# Brain myelin proteome of P28 mice with oligodendrocyte-specific Gltp knockout compared with Cre controls

GLTP (glycolipid transfer protein) carries glycosphingolipids such as galactosylceramide between membranes without using vesicles, and it is abundant in myelinating oligodendrocytes. Mice lacking Gltp exon 2 only in oligodendrocytes were compared with Cre-only controls. Myelin was purified from the brains of 28-day-old animals by sucrose density gradient centrifugation and analysed by label-free mass spectrometry.

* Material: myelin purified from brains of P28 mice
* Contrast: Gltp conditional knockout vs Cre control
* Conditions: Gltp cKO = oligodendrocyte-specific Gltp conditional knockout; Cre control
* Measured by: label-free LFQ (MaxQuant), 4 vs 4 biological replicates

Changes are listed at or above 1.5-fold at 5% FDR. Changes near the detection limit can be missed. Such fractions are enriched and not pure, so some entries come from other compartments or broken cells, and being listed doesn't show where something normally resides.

Of 1477 proteins compared, none was higher and 1 lower in “Gltp cKO” than in “Cre control”.

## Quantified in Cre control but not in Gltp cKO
* Gltp Glycolipid transfer protein; 4/4 replicates

GLTP was quantified in every control myelin sample and not detected in any knockout sample, confirming the deletion at the protein level. The major myelin structural proteins were not among the proteins called as changed. Purified myelin also contains some co-purifying axonal and mitochondrial material.